## Escherichia coli ompX, Outer membrane protein X

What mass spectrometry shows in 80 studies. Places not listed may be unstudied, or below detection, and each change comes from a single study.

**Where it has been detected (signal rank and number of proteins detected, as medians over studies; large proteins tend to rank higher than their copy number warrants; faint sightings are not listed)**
cultured cells (Escherichia coli with Escherichia virus T7) — #110 of 2700 (1 study)
biofilm — #110 of 2100 (2 studies)
cultured cells (Escherichia coli with Escherichia phage hildybeyeler) — #150 of 2400 (1 study)
adhered cells — #110 of 1000 (1 study)
cultured cells — #150 of 1600 (61 studies, middle half 69 to 280)
cultured cells (Escherichia coli with Eggerthella lenta) — #210 of 1300 (1 study)
cultured cells (Escherichia coli with Piromyces finnis) — #760 of 1600 (1 study)
SNU-C5 cells (Homo sapiens with Escherichia coli) — #3800 of 9100 (1 study)

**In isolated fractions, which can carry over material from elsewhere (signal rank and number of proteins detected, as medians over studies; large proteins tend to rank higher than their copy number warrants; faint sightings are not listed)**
cultured cells, extracellular vesicles — #2 of 660 (2 studies, 1 to 2)
cultured cells, membrane vesicles, gradient fraction 8 — #9 of 2000 (1 study)
cultured cells, membrane vesicles, gradient fraction 7 — #11 of 2000 (1 study)
cultured cells, membrane vesicles — #11 of 1500 (1 study)
cultured cells, membrane vesicles, gradient fraction 10 — #10 of 1100 (1 study)
cultured cells, membrane vesicles, gradient fraction 11 — #16 of 1900 (1 study)
cultured cells, membrane vesicles, gradient fraction 6 — #25 of 2000 (1 study)
cultured cells, outer membrane vesicles — #23 of 210 (1 study)
cultured cells, membrane vesicles, gradient fraction 5 — #79 of 2000 (1 study)
colony biofilm, outer membrane and extracellular matrix — #66 of 610 (1 study)
cultured cells, membranes — #110 of 1600 (2 studies, 19 to 200)
cultured cells, cell surface — #80 of 700 (1 study)
cultured cells, inclusion bodies — #120 of 1100 (1 study)
cultured cells, membrane vesicles, gradient fraction 4 — #160 of 2000 (1 study)
cultured cells, ribosomes — #70 of 260 (1 study)
cultured cells, insoluble fraction — #200 of 1900 (3 studies, 42 to 230)
cultured cells, OOPS interphase — #160 of 1100 (1 study)
cultured cells, outer membrane — #120 of 400 (1 study)
cultured cells, protein aggregates — #280 of 2400 (1 study)
cultured cells, Tris/SDS-soluble fraction — #190 of 650 (1 study)
culture medium (Escherichia phage lambda with Escherichia coli) — #350 of 1500 (1 study)

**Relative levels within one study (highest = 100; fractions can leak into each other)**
fractions of cultured cells: membrane vesicles, gradient fraction 8 100, membrane vesicles 90, membrane vesicles, gradient fraction 10 81, membrane vesicles, gradient fraction 7 68, down to membrane vesicles, gradient fraction 2 6
fractions of cultured cells: Tris/SDS-soluble fraction 100, Tris/Triton X-100-soluble fraction 48

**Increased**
pta mutant vs wild type — Escherichia coli cells — 1.7x (n=3)
editing-deficient IleRS vs wild-type IleRS, both with clpB deletion and valine added — Escherichia coli K-12 cells — 1.9x (n=4)
editing-deficient IleRS vs wild-type IleRS, both with clpB deletion and norvaline added — Escherichia coli K-12 cells — 1.6x (n=4)
valine added vs no addition, editing-deficient IleRS with clpB deletion — Escherichia coli K-12 cells — 1.6x (n=4)
valine added vs no addition, editing-deficient IleRS — Escherichia coli K-12 cells — 2x (n=4)
norvaline added vs no addition, editing-deficient IleRS — Escherichia coli K-12 cells — 1.9x (n=4)
periplasmic hGH production (DsbA signal peptide) vs empty vector — Escherichia coli W3110 Δrha cells carrying a rhamnose-inducible expression vector, grown in LB — 1.6x (n=3)
periplasmic hGH production (OmpA signal peptide) vs empty vector — Escherichia coli W3110 Δrha cells carrying a rhamnose-inducible expression vector, grown in LB — 1.7x (n=3)
nitroxoline-resistant mutant M1 vs wild type — Escherichia coli ATCC 25922 grown to early stationary phase in Mueller-Hinton broth — 2.9x (n=4)
nitroxoline-resistant mutant M10 vs wild type — Escherichia coli ATCC 25922 grown to early stationary phase in Mueller-Hinton broth — 1.8x (n=4)
recA deletion vs wild type, both treated with ciprofloxacin — Escherichia coli ATCC 25922 cultures in LB medium — 1.5x (n=6)
corramycin (0.125x MIC) vs DMSO — Escherichia coli ATCC 25922 cells grown in LB to early stationary phase — 1.5x (n=4)
EPEC-0 infection (2 h) vs uninfected — human SNU-C5 colorectal cancer cells — 18x (n=2)
EPEC-1 infection (2 h) vs uninfected — human SNU-C5 colorectal cancer cells — 78x (n=2)
EPEC-2 infection (2 h) vs uninfected — human SNU-C5 colorectal cancer cells — 71x (n=2)
EPEC-1 TirAA infection (2 h) vs uninfected — human SNU-C5 colorectal cancer cells — 95x (n=2)

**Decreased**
ssrA deletion vs wild type, mid-log in LB — Escherichia coli MG1655 cultures — 1.8x (n=3)

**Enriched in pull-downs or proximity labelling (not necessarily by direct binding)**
HRP-coated E. coli phagosome labeling vs unlabeled E. coli control — phagosome lumen proximity-labeling pull-downs from immortalized mouse bone marrow-derived macrophages — quantified only in HRP E. coli (n=3)

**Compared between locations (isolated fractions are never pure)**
Tris/SDS-soluble fraction vs Tris-soluble fraction — Escherichia coli K-12 MG1655 cells grown in LB to early stationary phase — quantified only in SDS-soluble (n=3)
outer membrane vesicles vs parent whole bacteria — Escherichia coli cultured cells — 140x higher (n=3)